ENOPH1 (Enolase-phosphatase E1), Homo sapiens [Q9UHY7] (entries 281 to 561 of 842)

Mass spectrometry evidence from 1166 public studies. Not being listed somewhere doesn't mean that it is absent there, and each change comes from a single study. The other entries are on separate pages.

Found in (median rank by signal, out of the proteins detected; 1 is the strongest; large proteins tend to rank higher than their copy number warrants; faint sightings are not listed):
- 3D bone model  no. 1400 of 3300 (1 study)
- MV4-11 cells  no. 2000 of 6700 (5 studies, 1500 to 2400)
- cardiac organoids  no. 1800 of 5200 (2 studies, 1400 to 2200)
- neuroblastoma cells  no. 1500 of 3800 (1 study)
- coronary artery smooth muscle cells  no. 1500 of 3600 (2 studies, 1200 to 1800)
- HT-29 cells  no. 2200 of 7500 (5 studies, 1200 to 3100)
- U251 cells  no. 2000 of 6600 (2 studies, 1600 to 2500)
- SW480 cells  no. 2100 of 7400 (6 studies, 1600 to 3700)
- cardiac endothelial cells  no. 2300 of 8400 (1 study)
- T cells  no. 1400 of 3300 (6 studies, 960 to 2700)
- enteroids  no. 2000 of 6300 (1 study)
- GP2d cells  no. 2000 of 6200 (1 study)
- MCF7-TR cells  no. 1400 of 3100 (1 study)
- cartilage chondrocytes  no. 1400 of 3100 (1 study)
- N/TERT keratinocytes  no. 1700 of 4700 (1 study)
- HL-60 cells  no. 1800 of 5400 (5 studies, 880 to 2400)
- Mono-Mac-6 cells  no. 2000 of 6000 (1 study)
- SNU-C5 cells (Homo sapiens with Escherichia coli)  no. 2400 of 9100 (1 study)
- KGN cells  no. 1600 of 4100 (3 studies, 1500 to 2000)
- HGEK-16 gingival keratinocytes  no. 1400 of 3100 (1 study)
- A549 cells (Homo sapiens with Severe acute respiratory syndrome coronavirus 2)  no. 1500 of 3600 (3 studies, 1100 to 2000)
- QBI-293 cells  no. 2100 of 7000 (1 study)
- tumor-associated macrophages  no. 1700 of 4700 (2 studies, 930 to 2500)
- HT-1080 cells  no. 1800 of 5000 (5 studies, 1000 to 3000)
- A549 cells  no. 2000 of 6300 (27 studies, middle half 1500 to 3100)
- PLB-985 cells  no. 2000 of 5900 (1 study)
- SCaBER cells  no. 1900 of 5400 (1 study)
- CD8+ T cell clones  no. 1400 of 2800 (1 study)
- U2OS cells  no. 1900 of 5200 (18 studies, middle half 1600 to 2300)
- HCT-15 cells  no. 2000 of 5900 (2 studies, 1600 to 2300)
- skin  no. 1500 of 3600 (8 studies, middle half 1100 to 1800)
- SD-1 cells  no. 1900 of 5700 (1 study)
- pluripotent stem cell-derived neurons  no. 1600 of 4100 (1 study)
- mature monocyte-derived dendritic cells (Homo sapiens with human herpesvirus 1)  no. 1600 of 3800 (1 study)
- T-ALL cells  no. 1800 of 4800 (2 studies, 1000 to 2600)
- Ewing sarcoma cells  no. 2200 of 7300 (1 study)
- LNCaP AI cells  no. 2100 of 6700 (1 study)
- A549 cells (Homo sapiens with Influenza B virus)  no. 1900 of 5300 (1 study)
- HCT116 cells  no. 1900 of 5600 (30 studies, middle half 1200 to 2200)
- SK-MEL-2 cells  no. 2100 of 6600 (1 study)
- PANC-1 and stellate cell co-culture  no. 1200 of 2200 (1 study)
- UMRC-2 cells  no. 1300 of 2400 (1 study)
- NB4 cells  no. 1800 of 4900 (2 studies, 1600 to 2000)
- ocular surface  no. 1000 of 1600 (1 study)
- ABC-1 cells  no. 1500 of 3300 (1 study)
- LPS141 cells  no. 2100 of 6600 (1 study)
- Hs 578T cells  no. 2000 of 5500 (1 study)
- mature monocyte-derived dendritic cells (Homo sapiens with human herpesvirus 2)  no. 1600 of 3800 (1 study)
- monocyte-derived mature dendritic cells (Homo sapiens with Human alphaherpesvirus 2)  no. 1700 of 3900 (1 study)
- MCF10A cells  no. 2000 of 5600 (9 studies, middle half 1600 to 2900)
- lung tumor  no. 1800 of 4700 (5 studies, 540 to 3000)
- THP-1 cells  no. 2000 of 5500 (14 studies, middle half 1700 to 2400)
- Caco-2 cells (Homo sapiens with Severe acute respiratory syndrome coronavirus 2)  no. 1900 of 5100 (4 studies, 1800 to 3000)
- heart left ventricle  no. 2000 of 5500 (3 studies, 1900 to 2200)
- Ewing sarcoma xenograft tumors (Homo sapiens with Mus musculus)  no. 2000 of 5600 (1 study)
- SUM159PT cells  no. 2000 of 5600 (5 studies, 1600 to 3800)
- muscle-tendon tissue  no. 1500 of 3000 (1 study)
- LS1034 cells  no. 2400 of 7900 (1 study)
- C3A cells  no. 1600 of 3400 (1 study)
- MOLT-4 cells  no. 2000 of 5600 (2 studies, 1900 to 2100)
- DU145 cells  no. 2100 of 6200 (2 studies, 1800 to 2500)
- HMC3 cells  no. 2400 of 8100 (2 studies, 920 to 3900)
- skin fibroblasts  no. 1800 of 4500 (5 studies, 1300 to 4200)
- SNU-C5 cells  no. 2400 of 8000 (1 study)
- IGROV1 cells  no. 1900 of 5200 (1 study)
- left atrium  no. 2000 of 5300 (1 study)
- CD34+ hematopoietic stem/progenitor cells  no. 2300 of 7000 (1 study)
- nasal epithelium ALI culture  no. 1800 of 4300 (1 study)
- Capan-2 cells  no. 1300 of 2400 (3 studies, 1300 to 1800)
- prostate cancer cells  no. 2500 of 8400 (2 studies, 2400 to 2600)
- femoral artery  no. 1700 of 3600 (1 study)
- peripheral blood mononuclear cells  no. 2100 of 6100 (4 studies, 1500 to 4100)
- iPSC-derived neuronal cells  no. 2400 of 7600 (1 study)
- pancreatic stellate cells  no. 1800 of 4200 (1 study)
- bone marrow mesenchymal progenitor cells  no. 1600 of 3500 (1 study)
- granulosa cells  no. 1900 of 4600 (3 studies, 1700 to 1900)
- EGI-1 cells  no. 2100 of 5800 (1 study)
- germinal vesicle oocytes  no. 2100 of 6000 (1 study)
- JHOC-5 cells  no. 2300 of 6900 (2 studies, 1600 to 3000)
- MDA-MB-231 cells  no. 1900 of 4700 (32 studies, middle half 1600 to 2200)
- stem cell-derived cerebral organoids  no. 2100 of 5600 (1 study)
- Panc 10.05 cells  no. 2000 of 5500 (1 study)
- pancreatic islets  no. 1900 of 4700 (3 studies, 1300 to 2000)
- skin-derived mast cells  no. 1800 of 4100 (1 study)
- U1 cells (Homo sapiens with Human immunodeficiency virus 1)  no. 2200 of 6400 (1 study)
- aortic valve  no. 1700 of 3800 (1 study)
- HEK293T cells (Homo sapiens with Severe acute respiratory syndrome coronavirus 2)  no. 2000 of 5200 (1 study)
- UPMM3 cells  no. 1600 of 3200 (1 study)
- metastatic pancreatic ductal adenocarcinoma tumor  no. 2300 of 7000 (1 study)
- T24 cells  no. 2500 of 7700 (2 studies, 1800 to 3200)
- dermal lymphatic endothelial cells  no. 1900 of 4600 (1 study)
- nasal epithelium ALI culture (Homo sapiens with Severe acute respiratory syndrome coronavirus 2)  no. 1800 of 4300 (1 study)
- MO3.13 cells  no. 1600 of 3200 (1 study)
- LS174T cells  no. 1900 of 4700 (2 studies, 1600 to 2300)
- cancer cell lines  no. 2300 of 6900 (2 studies, 1900 to 2800)
- K562 cells  no. 2200 of 6200 (20 studies, middle half 1500 to 2800)
- carotid artery  no. 1300 of 2200 (1 study)
- aortic endothelial cells  no. 2200 of 6100 (2 studies, 1700 to 2800)
- MEG-01 cells  no. 2400 of 7300 (2 studies, 2200 to 2700)
- JeKo-1 cells  no. 2100 of 5500 (1 study)
- EA.hy926 cells  no. 2500 of 7900 (2 studies, 2400 to 2600)
- T2 cells  no. 2000 of 4700 (1 study)
- UT-7 cells  no. 2200 of 5900 (1 study)
- colon organoids  no. 1700 of 3300 (3 studies, 1100 to 4300)
- teratoma  no. 1700 of 3400 (1 study)
- NALM-6 cells  no. 2600 of 8100 (1 study)
- SW480 and SW620 cells  no. 1700 of 3700 (1 study)
- CFPAC-1 cells  no. 1300 of 2200 (2 studies, 1200 to 1400)
- type 1 skeletal muscle fibers  no. 1200 of 1900 (1 study)
- Tig120 fibroblasts  no. 1700 of 3500 (1 study)
- blood platelets  no. 1800 of 4100 (1 study)
- synovial fibroblasts  no. 2200 of 6000 (1 study)
- skeletal muscle myotubes  no. 1700 of 3400 (2 studies, 1600 to 1800)
- SK-MEL-28 cells  no. 3000 of 11000 (1 study)
- OCI-AML3 cells  no. 1900 of 4300 (3 studies, 1200 to 2300)
- lung microvascular endothelial cells  no. 2000 of 4600 (1 study)
- frontal lobe  no. 1600 of 3000 (1 study)
- T-REx-293 cells  no. 2400 of 7100 (2 studies, 2200 to 2600)
- stratum corneum  no. 1700 of 3500 (1 study)
- WM-266-4 cells  no. 1400 of 2500 (1 study)
- A673 cells  no. 2200 of 5900 (2 studies, 2000 to 2500)
- LN-18 cells  no. 1400 of 2300 (1 study)
- iPSC-derived neural cells  no. 2700 of 8300 (1 study)
- naive B cells  no. 1700 of 3300 (2 studies, 1300 to 2100)
- bone marrow mesenchymal stromal cells  no. 2200 of 5800 (1 study)
- HepaRG cells  no. 1400 of 2200 (2 studies, 1200 to 1500)
- PC-3 and PC-3M cells  no. 1500 of 2600 (1 study)
- NIH:OVCAR-3 cells  no. 2100 of 4900 (1 study)
- brain endothelial cells  no. 2700 of 8500 (1 study)
- SNU-387 cells  no. 2300 of 6300 (2 studies, 1800 to 2800)
- blood neutrophils  no. 1900 of 4000 (6 studies, 1400 to 2300)
- NCI-H838 cells  no. 1700 of 3100 (1 study)
- Huh7 cells  no. 2500 of 7500 (8 studies, middle half 1800 to 3500)
- podocytes  no. 1500 of 2400 (1 study)
- skin tumor  no. 2400 of 6500 (1 study)
- SK-N-BE(2) cells  no. 2400 of 6600 (2 studies, 1600 to 3200)
- jejunal enterocytes  no. 2300 of 6200 (1 study)
- RS4;11 cells  no. 2300 of 5800 (1 study)
- bronchial epithelial cells  no. 2000 of 4600 (2 studies, 1600 to 2400)
- HBEC3-KT cells  no. 2000 of 4600 (1 study)
- tumor interstitial fluid  no. 1400 of 2200 (1 study)
- sperm  no. 2100 of 5000 (5 studies, 650 to 2800)
- cultured breast cell line  no. 2500 of 6900 (1 study)
- CD34+ bone marrow cells  no. 1900 of 4100 (1 study)
- ALL-SIL cells  no. 1700 of 3300 (1 study)
- OVCAR-8 cells  no. 2400 of 6300 (2 studies, 1600 to 3200)
- air-liquid interface bronchial epithelial cultures (Homo sapiens with Rhinovirus C)  no. 1300 of 1900 (1 study)
- HMEC-1 cells  no. 1700 of 3300 (1 study)
- BT-549 cells  no. 2500 of 7000 (3 studies, 2400 to 2600)
- embryonic stem cells  no. 2600 of 7200 (5 studies, 1700 to 3200)
- OE33 cells  no. 2000 of 4600 (2 studies, 550 to 3500)
- cultured cancer cells  no. 2800 of 8300 (1 study)
- KARPAS-45 cells  no. 1800 of 3400 (1 study)
- placenta  no. 1500 of 2500 (1 study)
- Huh1 cells  no. 2300 of 5900 (2 studies, 2200 to 2400)
- mitral valve  no. 1700 of 3000 (1 study)
- lentoid bodies  no. 2800 of 8700 (1 study)
- SK-BR-3 cells  no. 2300 of 5600 (3 studies, 830 to 3200)
- cardiac fibroblasts  no. 1900 of 3900 (1 study)
- bone marrow mesenchymal stem cells  no. 2300 of 5500 (2 studies, 1900 to 2700)
- adipose tissue mast cells  no. 1700 of 3000 (1 study)
- urine  no. 1400 of 2200 (2 studies, 1200 to 1600)
- HFF-1 cells (Homo sapiens with Monkeypox virus)  no. 1700 of 3000 (1 study)
- CCRF-CEM cells  no. 1800 of 3600 (1 study)
- KBM-7 cells  no. 2700 of 7500 (1 study)
- coronary artery endothelial cells  no. 1900 of 3900 (4 studies, 1000 to 2300)
- gastric cancer cell lines  no. 2700 of 7500 (1 study)
- perirhinal cortex  no. 2100 of 4900 (1 study)
- head and neck squamous cell carcinoma tumor  no. 2900 of 9200 (1 study)
- AML cells  no. 2300 of 5800 (4 studies, 1300 to 3800)
- Calu-3 cells  no. 2600 of 7400 (2 studies, 1300 to 4000)
- intestinal organoid monolayers (Homo sapiens with microbial community)  no. 2500 of 6300 (1 study)
- A549 cells (Homo sapiens with Simian adenovirus Y25 with Severe acute respiratory syndrome coronavirus 2)  no. 2500 of 6400 (1 study)
- kidney organoids  no. 1900 of 3800 (2 studies, 1400 to 2400)
- liver endothelial cells  no. 2800 of 8400 (1 study)
- keratinocytes  no. 2000 of 4100 (6 studies, 960 to 2900)
- tumor pericytes  no. 2300 of 5600 (1 study)
- H4 cells  no. 2200 of 5100 (1 study)
- iPSC-derived astrocytes  no. 2600 of 6800 (4 studies, 1900 to 4000)
- BT40 cells  no. 2100 of 4600 (1 study)
- BJ fibroblasts  no. 1600 of 2500 (1 study)
- kidney cortex  no. 2100 of 4600 (2 studies, 2000 to 2200)
- peripheral blood leukemia cells  no. 2300 of 5600 (3 studies, 2200 to 2600)
- cancer-associated fibroblasts  no. 2600 of 6700 (2 studies, 2500 to 2700)
- OKF6/TERT1 cells  no. 2000 of 4100 (1 study)
- visceral adipose tissue  no. 1600 of 2500 (1 study)
- U937 cells  no. 2300 of 5400 (6 studies, 640 to 3700)
- Kasumi-1 cells  no. 2100 of 4500 (3 studies, 1800 to 2500)
- adipocytes  no. 1900 of 3700 (2 studies, 1800 to 2000)
- olfactory neuroepithelial cells  no. 1700 of 2900 (1 study)
- SUIT-2 cells  no. 1600 of 2500 (1 study)
- lymphoblastoid cells  no. 1900 of 3600 (2 studies, 1000 to 2800)
- THP-1 cells (Homo sapiens with Mycobacterium marinum)  no. 1800 of 3100 (1 study)
- U-87 MG cells  no. 2300 of 5200 (4 studies, 1600 to 3000)
- Patu-T cells  no. 1700 of 2800 (1 study)
- hepatic progenitor cells  no. 1900 of 3400 (1 study)
- NUGC cells  no. 1500 of 2200 (1 study)
- breast  no. 2600 of 6600 (2 studies, 1900 to 3300)
- LM3 cells  no. 2300 of 5300 (1 study)
- skin mast cells  no. 1700 of 2900 (1 study)
- soleus muscle  no. 2200 of 4700 (2 studies, 1500 to 2900)
- HFFF2 cells (Homo sapiens with Human betaherpesvirus 5)  no. 2700 of 6800 (1 study)
- 2102Ep cells  no. 1800 of 3200 (1 study)
- mesenchymal stem cells  no. 2600 of 6300 (3 studies, 1700 to 2900)
- alveolar type 2 epithelial cells  no. 1600 of 2600 (1 study)
- NCI-H292 cells  no. 2500 of 6000 (1 study)
- LX-2 cells  no. 2800 of 7300 (2 studies, 2700 to 2800)
- brain microvascular endothelial cells  no. 2300 of 4900 (5 studies, 1500 to 2600)
- 1BR3-hTERT cells  no. 2800 of 7400 (1 study)
- telencephalic organoids  no. 2500 of 5900 (1 study)
- OCI-AML5 cells  no. 2500 of 5900 (1 study)
- lung  no. 2500 of 5800 (5 studies, 1500 to 2700)
- RD cells  no. 2900 of 7700 (2 studies, 2600 to 3100)
- luminal progenitor cells  no. 2500 of 5800 (1 study)
- iPSC-derived cardiac cells  no. 2700 of 6800 (1 study)
- BT12 cells  no. 1600 of 2400 (1 study)
- 143B cells  no. 2200 of 4500 (1 study)
- H1944 cells  no. 1700 of 2700 (1 study)
- brown adipocytes  no. 1800 of 3100 (1 study)
- HPAF-II cells  no. 1900 of 3400 (2 studies, 1300 to 2600)
- ovarian carcinoma  no. 2200 of 4400 (1 study)
- THP-1 macrophages  no. 2300 of 4900 (7 studies, 1000 to 3300)
- osteoblasts  no. 2800 of 7100 (1 study)
- SGBS preadipocytes  no. 1700 of 2600 (1 study)
- melanoma  no. 2800 of 7300 (3 studies, 2100 to 4100)
- HPB-ALL cells  no. 1900 of 3200 (1 study)
- ES-2 cells  no. 2300 of 4800 (1 study)
- blastocyst  no. 2500 of 5800 (1 study)
- 92-1 cells  no. 1800 of 2900 (1 study)
- P12-ICHIKAWA cells  no. 1900 of 3300 (1 study)
- CD4+CCR6+ T cells  no. 2300 of 5000 (1 study)
- trophoblast stem cells  no. 2400 of 5200 (2 studies, 2100 to 2700)
- SKOV3-IP1 cells  no. 2700 of 6300 (1 study)
- Flp-In T-REx 293 cells  no. 3100 of 8300 (1 study)
- low-grade serous ovarian carcinoma cell lines  no. 2500 of 5500 (1 study)
- internal thoracic artery endothelial cells  no. 1800 of 3000 (1 study)
- RKO cells  no. 2700 of 6600 (4 studies, 1400 to 4800)
- low-density neutrophils  no. 1900 of 3200 (1 study)
- iPSC-derived podocytes  no. 2000 of 3400 (1 study)
- A549-hACE2 cells  no. 2800 of 6700 (1 study)
- MEL202 R625G-DEG cells  no. 3000 of 7900 (1 study)
- A549-hACE2 cells (Homo sapiens with Severe acute respiratory syndrome coronavirus 2)  no. 2800 of 6700 (1 study)
- hepatocyte spheroids  no. 2000 of 3700 (1 study)
- GSC456 glioblastoma stem cells  no. 2800 of 7000 (1 study)
- SIG-M5 cells  no. 2600 of 5800 (1 study)
- pancreatic ductal adenocarcinoma xenograft (Homo sapiens with Mus musculus)  no. 1800 of 2800 (1 study)
- liver  no. 2400 of 4900 (15 studies, middle half 2000 to 2500)
- monocytes  no. 1900 of 3100 (2 studies, 1600 to 2200)
- conventional CD4+ T cells  no. 1900 of 3000 (1 study)
- ACHN cells  no. 2000 of 3400 (1 study)
- myoblasts (Homo sapiens with Zika virus)  no. 2000 of 3300 (1 study)
- Caki-1 cells  no. 2000 of 3400 (1 study)
- myoblasts  no. 2000 of 3400 (1 study)
- SUP-T1 cells  no. 1900 of 3100 (1 study)
- PNT1A cells  no. 2500 of 5300 (1 study)
- platelets  no. 2000 of 3500 (4 studies, 1500 to 2400)
- H460 cells  no. 2400 of 4800 (2 studies, 1900 to 2800)
- HPDE cells  no. 1700 of 2500 (1 study)
- LOUCY cells  no. 2100 of 3600 (1 study)
- dermal microvascular endothelial cells  no. 2800 of 6700 (2 studies, 2000 to 3600)
- sonicate fluid  no. 1800 of 2700 (1 study)
- DAOY cells  no. 2700 of 5900 (2 studies, 2100 to 3200)
- endothelial cells  no. 2300 of 4300 (1 study)
- liver spheroids  no. 2700 of 5900 (1 study)
- CaOV3 cells  no. 2500 of 5000 (1 study)
- KMS-34 cells  no. 2400 of 4700 (1 study)
- fibroblasts (Homo sapiens with human cytomegalovirus)  no. 2800 of 6600 (1 study)
- hepatocytes  no. 2200 of 3800 (4 studies, 1700 to 2400)
- blood outgrowth endothelial cells  no. 3200 of 8300 (1 study)
- hepatocyte-like cells  no. 2000 of 3300 (1 study)
- epidermis  no. 1800 of 2600 (1 study)
- intrahepatic cholangiocarcinoma cell lines  no. 1800 of 2700 (1 study)
- HK-2 cells (Homo sapiens with Severe acute respiratory syndrome coronavirus 2)  no. 2300 of 4300 (1 study)
- PC-3 cells  no. 2900 of 6900 (7 studies, 1500 to 4100)
- primary hepatocytes  no. 2500 of 4900 (3 studies, 1100 to 2600)
- brain organoids (Homo sapiens with Oropouche virus)  no. 2500 of 5200 (1 study)
- heart  no. 2300 of 4200 (3 studies, 1100 to 2300)
- colorectal adenoma  no. 2500 of 5200 (2 studies, 2300 to 2700)
- LN-229 cells  no. 1900 of 2900 (1 study)
- lung endothelial cells  no. 3300 of 8500 (1 study)
- iPSC-derived astrocytes (Homo sapiens with JC polyomavirus)  no. 3100 of 7600 (1 study)